PP_3931 (Transporter, sodium/sulfate symporter family) in Pseudomonas putida

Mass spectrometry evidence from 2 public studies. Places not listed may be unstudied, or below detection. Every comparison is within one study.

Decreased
  Pseudomonas putida KT2440 wild-type strain cultures; acetate vs glucose as carbon source: 2.2x (n=3)
  Pseudomonas putida KT2440 engineered strain 2595; 24 h vs 8 h in deepwell plates: 1.8x (n=3)
  Pseudomonas putida KT2440 engineered strain 2595; 24 h vs 8 h in tubes: 4.4x (n=3)
  Pseudomonas putida KT2440 engineered strain 2595; 48 h vs 8 h in tubes: 5.4x (n=3)